# Trypanosoma cruzi Tc00.1047053511303.34 (Macro domain-containing protein)

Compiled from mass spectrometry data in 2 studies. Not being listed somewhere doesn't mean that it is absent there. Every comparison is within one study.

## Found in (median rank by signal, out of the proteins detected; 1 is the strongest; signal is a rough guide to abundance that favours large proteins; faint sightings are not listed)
  epimastigotes | #1200 of 7500 (1 study)
  cultured cells | #920 of 1900 (1 study)
  trypomastigotes | #1200 of 3400 (1 study)
  amastigotes | #2100 of 4700 (1 study)